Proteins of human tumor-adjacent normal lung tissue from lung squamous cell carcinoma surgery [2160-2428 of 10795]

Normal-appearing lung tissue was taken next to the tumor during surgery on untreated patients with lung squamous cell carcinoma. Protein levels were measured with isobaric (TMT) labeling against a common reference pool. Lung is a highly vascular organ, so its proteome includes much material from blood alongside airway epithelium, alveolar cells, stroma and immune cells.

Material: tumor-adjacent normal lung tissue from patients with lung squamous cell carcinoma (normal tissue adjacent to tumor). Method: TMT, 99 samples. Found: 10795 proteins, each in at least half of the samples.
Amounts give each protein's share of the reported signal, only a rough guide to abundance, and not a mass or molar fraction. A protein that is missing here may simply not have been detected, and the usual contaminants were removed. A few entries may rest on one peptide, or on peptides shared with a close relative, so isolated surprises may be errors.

| Rank | Gene | Name | Abundance (ppm) | Found in |
| --- | --- | --- | --- | --- |
| 2160 | DDX42 | ATP-dependent RNA helicase DDX42 | 83 | 99/99 |
| 2161 | MTX2 | Metaxin-2 | 83 | 99/99 |
| 2162 | NT5E | 5'-nucleotidase | 83 | 99/99 |
| 2163 | CLEC16A | Protein CLEC16A | 83 | 99/99 |
| 2164 | FAM98B | Protein FAM98B | 83 | 99/99 |
| 2165 | IGHV3-35 | Probable non-functional immunoglobulin heavy variable 3-35 | 83 | 99/99 |
| 2166 | UBA3 | NEDD8-activating enzyme E1 catalytic subunit | 83 | 99/99 |
| 2167 | GIMAP8 | GTPase IMAP family member 8 | 83 | 99/99 |
| 2168 | GATM | Glycine amidinotransferase, mitochondrial | 83 | 99/99 |
| 2169 | FDX1 | Adrenodoxin, mitochondrial | 83 | 99/99 |
| 2170 | PPP2CB | Serine/threonine-protein phosphatase 2A catalytic subunit beta isoform | 83 | 99/99 |
| 2171 | USP15 | Ubiquitin carboxyl-terminal hydrolase 15 | 83 | 99/99 |
| 2172 | PPME1 | Protein phosphatase methylesterase 1 | 83 | 99/99 |
| 2173 | HPGD | 15-hydroxyprostaglandin dehydrogenase [NAD(+)] | 83 | 99/99 |
| 2174 | PHLDB1 | Pleckstrin homology-like domain family B member 1 | 83 | 99/99 |
| 2175 | AKAP1 | A-kinase anchor protein 1, mitochondrial | 83 | 99/99 |
| 2176 | PATJ | InaD-like protein | 83 | 99/99 |
| 2177 | IGLV3-21 | Immunoglobulin lambda variable 3-21 | 82 | 99/99 |
| 2178 | INPPL1 | Phosphatidylinositol 3,4,5-trisphosphate 5-phosphatase 2 | 82 | 99/99 |
| 2179 | IRF2BP2 | Interferon regulatory factor 2-binding protein 2 | 82 | 99/99 |
| 2180 | PLOD1 | Procollagen-lysine,2-oxoglutarate 5-dioxygenase 1 | 82 | 99/99 |
| 2181 | SEC23IP | SEC23-interacting protein | 82 | 99/99 |
| 2182 | ARHGAP10 | Rho GTPase-activating protein 10 | 82 | 99/99 |
| 2183 | PRPF40A | Pre-mRNA-processing factor 40 homolog A | 82 | 99/99 |
| 2184 | ACOT13 | Acyl-coenzyme A thioesterase 13 | 82 | 99/99 |
| 2185 | PARP9 | Protein mono-ADP-ribosyltransferase PARP9 | 82 | 99/99 |
| 2186 | C1RL | Complement C1r subcomponent-like protein | 82 | 99/99 |
| 2187 | RCN1 | Reticulocalbin-1 | 82 | 99/99 |
| 2188 | ESYT2 | Extended synaptotagmin-2 | 82 | 99/99 |
| 2189 | IGHV3-15 | Immunoglobulin heavy variable 3-15 | 82 | 99/99 |
| 2190 | ATG3 | Ubiquitin-like-conjugating enzyme ATG3 | 82 | 99/99 |
| 2191 | DRAP1 | Dr1-associated corepressor | 82 | 99/99 |
| 2192 | APOL3 | Apolipoprotein L3 | 82 | 99/99 |
| 2193 | SHMT1 | Serine hydroxymethyltransferase, cytosolic | 82 | 99/99 |
| 2194 | PSAT1 | Phosphoserine aminotransferase | 82 | 99/99 |
| 2195 | SSR3 | Translocon-associated protein subunit gamma | 82 | 99/99 |
| 2196 | SNX27 | Sorting nexin-27 | 81 | 99/99 |
| 2197 | STAM | Signal transducing adapter molecule 1 | 81 | 99/99 |
| 2198 | THEM6 | Protein THEM6 | 81 | 99/99 |
| 2199 | ATRN | Attractin | 81 | 99/99 |
| 2200 | DBT | Lipoamide acyltransferase component of branched-chain alpha-keto acid dehydrogenase complex, mitochondrial | 81 | 99/99 |
| 2201 | PKP3 | Plakophilin-3 | 81 | 99/99 |
| 2202 | CGNL1 | Cingulin-like protein 1 | 81 | 99/99 |
| 2203 | SRSF11 | Serine/arginine-rich splicing factor 11 | 81 | 99/99 |
| 2204 | PTPN23 | Tyrosine-protein phosphatase non-receptor type 23 | 81 | 99/99 |
| 2205 | ECI2 | Enoyl-CoA delta isomerase 2 | 81 | 99/99 |
| 2206 | IFIT1 | Antiviral innate immune response effector IFIT1 | 81 | 99/99 |
| 2207 | FAM114A2 | Protein FAM114A2 | 81 | 99/99 |
| 2208 | ATXN2L | Ataxin-2-like protein | 81 | 99/99 |
| 2209 | SLC25A12 | Electrogenic aspartate/glutamate antiporter SLC25A12, mitochondrial | 81 | 99/99 |
| 2210 | POLR2B | DNA-directed RNA polymerase II subunit RPB2 | 81 | 99/99 |
| 2211 | RCC1 | Regulator of chromosome condensation | 81 | 99/99 |
| 2212 | ITLN1 | Intelectin-1 | 81 | 99/99 |
| 2213 | DCAF1 | DDB1- and CUL4-associated factor 1 | 81 | 99/99 |
| 2214 | NDUFA5 | NADH dehydrogenase [ubiquinone] 1 alpha subcomplex subunit 5 | 81 | 99/99 |
| 2215 | DPYD | Dihydropyrimidine dehydrogenase [NADP(+)] | 81 | 99/99 |
| 2216 | PTPN12 | Tyrosine-protein phosphatase non-receptor type 12 | 81 | 99/99 |
| 2217 | MCCC2 | Methylcrotonoyl-CoA carboxylase beta chain, mitochondrial | 81 | 99/99 |
| 2218 | MAP2K6 | Dual specificity mitogen-activated protein kinase kinase 6 | 80 | 99/99 |
| 2219 | PPFIBP1 | Liprin-beta-1 | 80 | 99/99 |
| 2220 | CCDC50 | Coiled-coil domain-containing protein 50 | 80 | 99/99 |
| 2221 | PRKRA | Interferon-inducible double-stranded RNA-dependent protein kinase activator A | 80 | 99/99 |
| 2222 | AHNAK2 | Protein AHNAK2 | 80 | 99/99 |
| 2223 | NOSTRIN | Nostrin | 80 | 99/99 |
| 2224 | SH3PXD2B | SH3 and PX domain-containing protein 2B | 80 | 99/99 |
| 2225 | SYK | Tyrosine-protein kinase SYK | 80 | 99/99 |
| 2226 | PPM1A | Protein phosphatase 1A | 80 | 99/99 |
| 2227 | ALDH4A1 | Delta-1-pyrroline-5-carboxylate dehydrogenase, mitochondrial | 80 | 99/99 |
| 2228 | MAVS | Mitochondrial antiviral-signaling protein | 80 | 99/99 |
| 2229 | LEMD3 | Inner nuclear membrane protein Man1 | 80 | 99/99 |
| 2230 | TRIM29 | Tripartite motif-containing protein 29 | 80 | 99/99 |
| 2231 | PXDN | Peroxidasin homolog | 80 | 99/99 |
| 2232 | IPO9 | Importin-9 | 80 | 99/99 |
| 2233 | MCCC1 | Methylcrotonoyl-CoA carboxylase subunit alpha, mitochondrial | 80 | 99/99 |
| 2234 | HOOK3 | Protein Hook homolog 3 | 80 | 99/99 |
| 2235 | PDS5B | Sister chromatid cohesion protein PDS5 homolog B | 80 | 99/99 |
| 2236 | NDUFS5 | NADH dehydrogenase [ubiquinone] iron-sulfur protein 5 | 80 | 99/99 |
| 2237 | GNAI3 | Guanine nucleotide-binding protein G(i) subunit alpha-3 | 80 | 99/99 |
| 2238 | USP9X | Ubiquitin carboxyl-terminal hydrolase 9X | 80 | 99/99 |
| 2239 | NCF4 | Neutrophil cytosol factor 4 | 79 | 99/99 |
| 2240 | TIMM9 | Mitochondrial import inner membrane translocase subunit Tim9 | 79 | 99/99 |
| 2241 | TBCD | Tubulin-specific chaperone D | 79 | 99/99 |
| 2242 | ADD2 | Beta-adducin | 79 | 99/99 |
| 2243 | SLCO2A1 | Solute carrier organic anion transporter family member 2A1 | 79 | 99/99 |
| 2244 | GOT2 | Aspartate aminotransferase, mitochondrial | 79 | 99/99 |
| 2245 | UPP1 | Uridine phosphorylase 1 | 79 | 99/99 |
| 2246 | RAP1GDS1 | Rap1 GTPase-GDP dissociation stimulator 1 | 79 | 99/99 |
| 2247 | PLOD3 | Multifunctional procollagen lysine hydroxylase and glycosyltransferase LH3 | 79 | 99/99 |
| 2248 | CPB2 | Carboxypeptidase B2 | 79 | 99/99 |
| 2249 | SKIC8 | Superkiller complex protein 8 | 79 | 99/99 |
| 2250 | CBX1 | Chromobox protein homolog 1 | 79 | 99/99 |
| 2251 | MTCH2 | Mitochondrial carrier homolog 2 | 79 | 99/99 |
| 2252 | ZNF185 | Zinc finger protein 185 | 79 | 99/99 |
| 2253 | RBM12 | RNA-binding protein 12 | 78 | 99/99 |
| 2254 | TTN | Titin | 78 | 99/99 |
| 2255 | CISD2 | CDGSH iron-sulfur domain-containing protein 2 | 78 | 99/99 |
| 2256 | FXR1 | RNA-binding protein FXR1 | 78 | 99/99 |
| 2257 | BPI | Bactericidal permeability-increasing protein | 78 | 99/99 |
| 2258 | PTER | N-acetyltaurine hydrolase | 78 | 99/99 |
| 2259 | HERC4 | Probable E3 ubiquitin-protein ligase HERC4 | 78 | 99/99 |
| 2260 | FAM136A | Protein FAM136A | 78 | 99/99 |
| 2261 | DENR | Density-regulated protein | 78 | 99/99 |
| 2262 | PRUNE1 | Exopolyphosphatase PRUNE1 | 78 | 99/99 |
| 2263 | MYCBP2 | E3 ubiquitin-protein ligase MYCBP2 | 78 | 99/99 |
| 2264 | CRYBG1 | Beta/gamma crystallin domain-containing protein 1 | 78 | 99/99 |
| 2265 | PFDN5 | Prefoldin subunit 5 | 78 | 99/99 |
| 2266 | SNX18 | Sorting nexin-18 | 78 | 99/99 |
| 2267 | ASMTL | Probable bifunctional dTTP/UTP pyrophosphatase/methyltransferase protein | 78 | 99/99 |
| 2268 | SELP | P-selectin | 78 | 99/99 |
| 2269 | UBE2K | Ubiquitin-conjugating enzyme E2 K | 78 | 99/99 |
| 2270 | UBQLN1 | Ubiquilin-1 | 78 | 99/99 |
| 2271 | U2SURP | U2 snRNP-associated SURP motif-containing protein | 78 | 99/99 |
| 2272 | SELENOF | Selenoprotein F | 78 | 99/99 |
| 2273 | PAMR1 | Inactive serine protease PAMR1 | 78 | 99/99 |
| 2274 | GMPR | GMP reductase 1 | 78 | 99/99 |
| 2275 | STING1 | Stimulator of interferon genes protein | 78 | 99/99 |
| 2276 | UQCRH | Cytochrome b-c1 complex subunit 6, mitochondrial | 77 | 99/99 |
| 2277 | INF2 | Inverted formin-2 | 77 | 99/99 |
| 2278 | DENND3 | DENN domain-containing protein 3 | 77 | 99/99 |
| 2279 | EXOC4 | Exocyst complex component 4 | 77 | 99/99 |
| 2280 | FHL3 | Four and a half LIM domains protein 3 | 77 | 99/99 |
| 2281 | MICOS13 | MICOS complex subunit MIC13 | 77 | 99/99 |
| 2282 | YBX3 | Y-box-binding protein 3 | 77 | 99/99 |
| 2283 | GIT2 | ARF GTPase-activating protein GIT2 | 77 | 99/99 |
| 2284 | TP53I3 | Quinone oxidoreductase PIG3 | 77 | 99/99 |
| 2285 | NDUFB10 | NADH dehydrogenase [ubiquinone] 1 beta subcomplex subunit 10 | 77 | 99/99 |
| 2286 | SH3D19 | SH3 domain-containing protein 19 | 77 | 99/99 |
| 2287 | RPL26 | Large ribosomal subunit protein uL24 | 77 | 86/99 |
| 2288 | ARHGAP25 | Rho GTPase-activating protein 25 | 77 | 99/99 |
| 2289 | COMMD9 | COMM domain-containing protein 9 | 77 | 99/99 |
| 2290 | MCFD2 | Multiple coagulation factor deficiency protein 2 | 77 | 99/99 |
| 2291 | RAB5A | Ras-related protein Rab-5A | 76 | 99/99 |
| 2292 | ITPR3 | Inositol 1,4,5-trisphosphate-gated calcium channel ITPR3 | 76 | 99/99 |
| 2293 | XPO7 | Exportin-7 | 76 | 99/99 |
| 2294 | KCTD10 | BTB/POZ domain-containing adapter for CUL3-mediated RhoA degradation protein 3 | 76 | 99/99 |
| 2295 | VAMP3 | Vesicle-associated membrane protein 3 | 76 | 99/99 |
| 2296 | AP3S1 | AP-3 complex subunit sigma-1 | 76 | 99/99 |
| 2297 | NDUFS2 | NADH dehydrogenase [ubiquinone] iron-sulfur protein 2, mitochondrial | 76 | 99/99 |
| 2298 | HLA-E | HLA class I histocompatibility antigen, alpha chain E | 76 | 99/99 |
| 2299 | PAF1 | RNA polymerase II-associated factor 1 homolog | 76 | 99/99 |
| 2300 | MPI | Mannose-6-phosphate isomerase | 76 | 99/99 |
| 2301 | SAMM50 | Sorting and assembly machinery component 50 homolog | 76 | 99/99 |
| 2302 | RUFY1 | RUN and FYVE domain-containing protein 1 | 76 | 99/99 |
| 2303 | LYPLAL1 | Lysophospholipase-like protein 1 | 76 | 99/99 |
| 2304 | CASP3 | Caspase-3 | 76 | 99/99 |
| 2305 | IGHV3-49 | Immunoglobulin heavy variable 3-49 | 76 | 99/99 |
| 2306 | ERAP2 | Endoplasmic reticulum aminopeptidase 2 | 76 | 99/99 |
| 2307 | LTBP4 | Latent-transforming growth factor beta-binding protein 4 | 75 | 99/99 |
| 2308 | TP53BP1 | TP53-binding protein 1 | 75 | 99/99 |
| 2309 | HK2 | Hexokinase-2 | 75 | 99/99 |
| 2310 | CELF1 | CUGBP Elav-like family member 1 | 75 | 99/99 |
| 2311 | WASHC5 | WASH complex subunit 5 | 75 | 99/99 |
| 2312 | GAS1 | Growth arrest-specific protein 1 | 75 | 75/99 |
| 2313 | HDAC6 | Protein deacetylase HDAC6 | 75 | 99/99 |
| 2314 | TXN2 | Thioredoxin, mitochondrial | 75 | 99/99 |
| 2315 | TRIM47 | E3 ubiquitin-protein ligase TRIM47 | 75 | 99/99 |
| 2316 | NAGA | Alpha-N-acetylgalactosaminidase | 75 | 99/99 |
| 2317 | NDUFS6 | NADH dehydrogenase [ubiquinone] iron-sulfur protein 6, mitochondrial | 75 | 99/99 |
| 2318 | DYSF | Dysferlin | 75 | 99/99 |
| 2319 | EXOC2 | Exocyst complex component 2 | 75 | 99/99 |
| 2320 | FARP1 | FERM, ARHGEF and pleckstrin domain-containing protein 1 | 75 | 99/99 |
| 2321 | KDM4A | Lysine-specific demethylase 4A | 75 | 99/99 |
| 2322 | DEFA3 | Neutrophil defensin 3 | 75 | 96/99 |
| 2323 | IGFBP7 | Insulin-like growth factor-binding protein 7 | 75 | 99/99 |
| 2324 | FAM114A1 | Protein NOXP20 | 75 | 99/99 |
| 2325 | VAV2 | Guanine nucleotide exchange factor VAV2 | 75 | 99/99 |
| 2326 | NAA15 | N-alpha-acetyltransferase 15, NatA auxiliary subunit | 75 | 99/99 |
| 2327 | AUP1 | Lipid droplet-regulating VLDL assembly factor AUP1 | 75 | 99/99 |
| 2328 | IGFBP4 | Insulin-like growth factor-binding protein 4 | 75 | 99/99 |
| 2329 | HEATR5B | HEAT repeat-containing protein 5B | 75 | 99/99 |
| 2330 | DTX3L | E3 ubiquitin-protein ligase DTX3L | 75 | 99/99 |
| 2331 | GSDMD | Gasdermin-D | 75 | 99/99 |
| 2332 | FUCA1 | Tissue alpha-L-fucosidase | 74 | 99/99 |
| 2333 | ITGAV | Integrin alpha-V | 74 | 99/99 |
| 2334 | GRIPAP1 | GRIP1-associated protein 1 | 74 | 99/99 |
| 2335 | GLTP | Glycolipid transfer protein | 74 | 99/99 |
| 2336 | PAIP1 | Polyadenylate-binding protein-interacting protein 1 | 74 | 99/99 |
| 2337 | GTF3C1 | General transcription factor 3C polypeptide 1 | 74 | 99/99 |
| 2338 | EDC4 | Enhancer of mRNA-decapping protein 4 | 74 | 99/99 |
| 2339 | MCM4 | DNA replication licensing factor MCM4 | 74 | 99/99 |
| 2340 | PLCD1 | 1-phosphatidylinositol 4,5-bisphosphate phosphodiesterase delta-1 | 74 | 99/99 |
| 2341 | MTA2 | Metastasis-associated protein MTA2 | 74 | 99/99 |
| 2342 | DOCK4 | Dedicator of cytokinesis protein 4 | 74 | 99/99 |
| 2343 | JAGN1 | Protein jagunal homolog 1 | 74 | 99/99 |
| 2344 | SGTA | Small glutamine-rich tetratricopeptide repeat-containing protein alpha | 74 | 99/99 |
| 2345 | EEFSEC | Selenocysteine-specific elongation factor | 74 | 99/99 |
| 2346 | HACD2 | Very-long-chain (3R)-3-hydroxyacyl-CoA dehydratase 2 | 74 | 99/99 |
| 2347 | ARIH1 | E3 ubiquitin-protein ligase ARIH1 | 74 | 99/99 |
| 2348 | ARHGAP6 | Rho GTPase-activating protein 6 | 74 | 99/99 |
| 2349 | ITPR2 | Inositol 1,4,5-trisphosphate-gated calcium channel ITPR2 | 74 | 99/99 |
| 2350 | RHEB | GTP-binding protein Rheb | 74 | 99/99 |
| 2351 | PPP1CC | Serine/threonine-protein phosphatase PP1-gamma catalytic subunit | 74 | 99/99 |
| 2352 | RFTN1 | Raftlin | 73 | 99/99 |
| 2353 | F10 | Coagulation factor X | 73 | 99/99 |
| 2354 | MAPRE2 | Microtubule-associated protein RP/EB family member 2 | 73 | 99/99 |
| 2355 | C4BPB | C4b-binding protein beta chain | 73 | 99/99 |
| 2356 | SPARCL1 | SPARC-like protein 1 | 73 | 99/99 |
| 2357 | GOLPH3 | Golgi phosphoprotein 3 | 73 | 99/99 |
| 2358 | RAB27A | Ras-related protein Rab-27A | 73 | 99/99 |
| 2359 | RAB8B | Ras-related protein Rab-8B | 73 | 99/99 |
| 2360 | PIP4K2B | Phosphatidylinositol 5-phosphate 4-kinase type-2 beta | 73 | 99/99 |
| 2361 | SEC62 | Translocation protein SEC62 | 73 | 99/99 |
| 2362 | PFDN4 | Prefoldin subunit 4 | 73 | 99/99 |
| 2363 | COL3A1 | Collagen alpha-1(III) chain | 73 | 99/99 |
| 2364 | BIN2 | Bridging integrator 2 | 73 | 99/99 |
| 2365 | DNAJC13 | DnaJ homolog subfamily C member 13 | 73 | 99/99 |
| 2366 | GCLM | Glutamate--cysteine ligase regulatory subunit | 73 | 99/99 |
| 2367 | CHMP5 | Charged multivesicular body protein 5 | 73 | 99/99 |
| 2368 | OPTN | Optineurin | 73 | 99/99 |
| 2369 | DIS3 | Exosome complex exonuclease RRP44 | 73 | 99/99 |
| 2370 | PPIH | Peptidyl-prolyl cis-trans isomerase H | 73 | 99/99 |
| 2371 | CDC42BPB | Serine/threonine-protein kinase MRCK beta | 73 | 99/99 |
| 2372 | DGLUCY | D-glutamate cyclase, mitochondrial | 73 | 99/99 |
| 2373 | ATG7 | Ubiquitin-like modifier-activating enzyme ATG7 | 72 | 99/99 |
| 2374 | NUP98 | Nuclear pore complex protein Nup98-Nup96 | 72 | 99/99 |
| 2375 | CCDC22 | Coiled-coil domain-containing protein 22 | 72 | 99/99 |
| 2376 | NMI | N-myc-interactor | 72 | 99/99 |
| 2377 | VPS28 | Vacuolar protein sorting-associated protein 28 homolog | 72 | 99/99 |
| 2378 | PPIL3 | Peptidyl-prolyl cis-trans isomerase-like 3 | 72 | 99/99 |
| 2379 | NSDHL | Sterol-4-alpha-carboxylate 3-dehydrogenase, decarboxylating | 72 | 99/99 |
| 2380 | FKBP10 | Peptidyl-prolyl cis-trans isomerase FKBP10 | 72 | 99/99 |
| 2381 | SETD7 | Histone-lysine N-methyltransferase SETD7 | 72 | 99/99 |
| 2382 | DYNLT3 | Dynein light chain Tctex-type 3 | 72 | 99/99 |
| 2383 | METAP1 | Methionine aminopeptidase 1 | 72 | 99/99 |
| 2384 | DHX16 | Pre-mRNA-splicing factor ATP-dependent RNA helicase DHX16 | 72 | 99/99 |
| 2385 | CETN2 | Centrin-2 | 72 | 99/99 |
| 2386 | GBA1 | Lysosomal acid glucosylceramidase | 72 | 99/99 |
| 2387 | MAGED2 | Melanoma-associated antigen D2 | 72 | 99/99 |
| 2388 | CSNK1A1 | Casein kinase I isoform alpha | 72 | 99/99 |
| 2389 | IGLV4-60 | Immunoglobulin lambda variable 4-60 | 72 | 95/99 |
| 2390 | QKI | KH domain-containing RNA-binding protein QKI | 72 | 99/99 |
| 2391 | FTH1 | Ferritin heavy chain | 72 | 99/99 |
| 2392 | NTPCR | Cancer-related nucleoside-triphosphatase | 72 | 99/99 |
| 2393 | IDE | Insulin-degrading enzyme | 72 | 99/99 |
| 2394 | PLXNB2 | Plexin-B2 | 72 | 99/99 |
| 2395 | ATP1B3 | Sodium/potassium-transporting ATPase subunit beta-3 | 72 | 99/99 |
| 2396 | GON7 | EKC/KEOPS complex subunit GON7 | 71 | 99/99 |
| 2397 | HIBADH | 3-hydroxyisobutyrate dehydrogenase, mitochondrial | 71 | 99/99 |
| 2398 | CBR3 | Carbonyl reductase [NADPH] 3 | 71 | 99/99 |
| 2399 | CRMP1 | Dihydropyrimidinase-related protein 1 | 71 | 99/99 |
| 2400 | TOP2B | DNA topoisomerase 2-beta | 71 | 99/99 |
| 2401 | CDS2 | Phosphatidate cytidylyltransferase 2 | 71 | 99/99 |
| 2402 | KIAA1217 | Sickle tail protein homolog | 71 | 99/99 |
| 2403 | LAMA3 | Laminin subunit alpha-3 | 71 | 99/99 |
| 2404 | RBMXL1 | RNA binding motif protein, X-linked-like-1 | 71 | 99/99 |
| 2405 | CHMP2B | Charged multivesicular body protein 2b | 71 | 99/99 |
| 2406 | ACSF2 | Medium-chain acyl-CoA ligase ACSF2, mitochondrial | 71 | 99/99 |
| 2407 | WBP11 | WW domain-binding protein 11 | 71 | 99/99 |
| 2408 | BAG6 | Large proline-rich protein BAG6 | 71 | 99/99 |
| 2409 | IGLV3-9 | Immunoglobulin lambda variable 3-9 | 71 | 99/99 |
| 2410 | NUP155 | Nuclear pore complex protein Nup155 | 71 | 99/99 |
| 2411 | STUB1 | E3 ubiquitin-protein ligase CHIP | 71 | 99/99 |
| 2412 | HSPB8 | Heat shock protein beta-8 | 71 | 99/99 |
| 2413 | LSM12 | Protein LSM12 | 71 | 99/99 |
| 2414 | MVD | Diphosphomevalonate decarboxylase | 71 | 99/99 |
| 2415 | DNAJC7 | DnaJ homolog subfamily C member 7 | 71 | 99/99 |
| 2416 | UBE2L6 | Ubiquitin/ISG15-conjugating enzyme E2 L6 | 70 | 99/99 |
| 2417 | RANBP2 | E3 SUMO-protein ligase RanBP2 | 70 | 99/99 |
| 2418 | PELP1 | Proline-, glutamic acid- and leucine-rich protein 1 | 70 | 99/99 |
| 2419 | RNASE2 | Non-secretory ribonuclease | 70 | 99/99 |
| 2420 | AVEN | Cell death regulator Aven | 70 | 99/99 |
| 2421 | DCTN4 | Dynactin subunit 4 | 70 | 99/99 |
| 2422 | MRE11 | Double-strand break repair protein MRE11 | 70 | 99/99 |
| 2423 | NAXD | ATP-dependent (S)-NAD(P)H-hydrate dehydratase | 70 | 99/99 |
| 2424 | ECM1 | Extracellular matrix protein 1 | 70 | 99/99 |
| 2425 | FKBP8 | Peptidyl-prolyl cis-trans isomerase FKBP8 | 70 | 99/99 |
| 2426 | SNW1 | SNW domain-containing protein 1 | 70 | 99/99 |
| 2427 | TGOLN2 | Trans-Golgi network integral membrane protein 2 | 70 | 99/99 |
| 2428 | MMRN1 | Multimerin-1 | 70 | 99/99 |